## Maml1 – Mastermind-like protein 1, Mus musculus [Q6T264]

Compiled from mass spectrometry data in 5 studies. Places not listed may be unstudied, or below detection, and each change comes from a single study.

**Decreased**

  methyl beta-cyclodextrin (6 h) vs vehicle [membrane fraction of bone marrow cells from INR leukemic mice cultured ex vivo]: 1.6-fold (n=3)
  24 h 2D culture of primary hepatocytes vs whole liver [primary hepatocytes isolated from liver of adult male C57BL/6NTac mice and 2D-cultured vs liver of adult male C57BL/6NTac mice]: quantified only in Liver (n=8)
  IFN-γ activation vs resting [phagosomes isolated from RAW264.7 mouse macrophages]: 2.7-fold (n=3)

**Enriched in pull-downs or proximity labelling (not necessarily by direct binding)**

  biotin-labelled p300 proximity pull-down vs no-biotin control [streptavidin pull-downs from mouse embryonic stem cells expressing a p300 proximity-labelling fusion]: quantified only in Plus biotin (n=6)
  biotin-labelled p300 proximity pull-down vs no-biotin control [streptavidin pull-downs from mouse gastruloids expressing a p300 proximity-labelling fusion]: 17-fold (n=3)

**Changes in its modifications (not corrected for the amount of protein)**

  S310 phosphorylation (Q6T264): dexamethasone vs untreated, both insulin-stimulated [mouse 3T3-L1 adipocytes differentiated in culture]: 2.3-fold higher (n=4)
  S45 phosphorylation (Q6T264): chronic insulin vs untreated, both insulin-stimulated [mouse 3T3-L1 adipocytes differentiated in culture]: 1.6-fold higher (n=4)
  S45 phosphorylation (Q6T264): dexamethasone vs untreated, both insulin-stimulated [mouse 3T3-L1 adipocytes differentiated in culture]: 1.5-fold higher (n=4)
  S45 phosphorylation (Q6T264): dexamethasone vs untreated, both unstimulated [mouse 3T3-L1 adipocytes differentiated in culture]: 1.6-fold higher (n=4)